## NAD-dependent histone deacetylase SIR2 (SIR2), Saccharomyces cerevisiae

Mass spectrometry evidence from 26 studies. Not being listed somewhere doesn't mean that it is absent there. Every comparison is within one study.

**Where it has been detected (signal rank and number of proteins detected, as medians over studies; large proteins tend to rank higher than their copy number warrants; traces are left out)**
- cultured cells: no. 2400 of 3900 (18 studies, middle half 2300 to 2700)

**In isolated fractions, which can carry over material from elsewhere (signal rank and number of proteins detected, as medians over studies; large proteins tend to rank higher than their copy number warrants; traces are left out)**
- cultured cells, chromatin: no. 840 of 4300 (2 studies, 760 to 930)

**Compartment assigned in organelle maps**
- nucleus: yeast cells

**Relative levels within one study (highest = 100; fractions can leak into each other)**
- fractions of cultured cells: ER membranes, Rtn1 immunoisolation 100, crude membranes 77, carbonate-washed membranes 66, whole 35

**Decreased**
- wild-type Saccharomyces cerevisiae cells grown in SCD medium; tunicamycin (4 h) vs untreated: 2.1× (n=4)
- chromatin fraction of alpha-factor G1-arrested Saccharomyces cerevisiae cells; Zeocin vs untreated, in wild-type cells: 1.7× (n=3)
- clarified lysate of Saccharomyces cerevisiae BY4742 cells from log-phase culture; desiccated and rehydrated soluble fraction vs total lysate: 2× (n=3)

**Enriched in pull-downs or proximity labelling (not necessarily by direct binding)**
- anti-GFP pull-downs from Saccharomyces cerevisiae cells expressing GFP or GFP-Sgt1; GFP-Sgt1 pull-down vs GFP alone, after heat shock at 42 °C for 30 min: 3.1× (n=4)
- anti-YFP pull-downs from yeast cells expressing YFP-tagged 1POK vs anti-YFP pull-downs from yeast cells expressing YFP alone; YFP-1POK wild-type pull-down vs YFP alone: quantified only in 1POK wild-type (n=2)